Title: ANXA11 (Annexin A11), Bos taurus

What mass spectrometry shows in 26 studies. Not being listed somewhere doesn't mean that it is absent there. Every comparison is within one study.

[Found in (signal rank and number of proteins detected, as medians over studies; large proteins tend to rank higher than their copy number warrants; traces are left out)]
- peripheral blood lymphocytes | rank 96 of 1900 (1 study)
- milk somatic cells | rank 200 of 1500 (1 study)
- 4-6 cell embryo | rank 210 of 1600 (1 study)
- embryo | rank 290 of 1700 (1 study)
- 8-12 cell embryo | rank 280 of 1600 (1 study)
- skeletal muscle | rank 300 of 940 (1 study)
- endometrial epithelial cells | rank 440 of 1700 (1 study)
- blastocyst | rank 500 of 2200 (2 studies, 360 to 640)
- granulosa cells | rank 740 of 4100 (1 study)
- arcuate nucleus | rank 770 of 4300 (1 study)
- MDBK cells | rank 710 of 3100 (1 study)
- MDBK cells (Bos taurus with Caprine alphaherpesvirus 1) | rank 740 of 3100 (1 study)
- rumen epithelium | rank 730 of 3000 (1 study)
- anterior pituitary | rank 840 of 3800 (1 study)
- corpus luteum | rank 610 of 1700 (1 study)
- testis | rank 1000 of 4400 (1 study)
- cumulus cells | rank 900 of 2100 (1 study)
- kidney | rank 1600 of 5200 (1 study)
- myoblasts | rank 1600 of 4800 (1 study)

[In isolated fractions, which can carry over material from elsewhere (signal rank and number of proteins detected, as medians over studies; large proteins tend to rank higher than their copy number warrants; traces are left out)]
- fetal bovine serum, small extracellular vesicles | rank 110 of 800 (1 study)
- blood serum, filter-retained particles | rank 160 of 1100 (1 study)
- BL20 cells, extracellular vesicles (Bos taurus with Theileria annulata) | rank 180 of 810 (1 study)
- uterine fluid, extracellular vesicles | rank 320 of 1600 (2 studies, 200 to 440)
- seminal plasma, extracellular vesicles | rank 430 of 1800 (1 study)
- heart, mitochondria | rank 610 of 3500 (1 study)
- rod outer segments, membranes | rank 710 of 2900 (1 study)
- oviduct, decellularized extracellular matrix | rank 700 of 2500 (1 study)

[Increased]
- primary bovine myoblast lines derived from skeletal muscle and expanded in culture; conventional differentiation medium vs undifferentiated myoblasts in myoblast medium: 1.7x (n=2)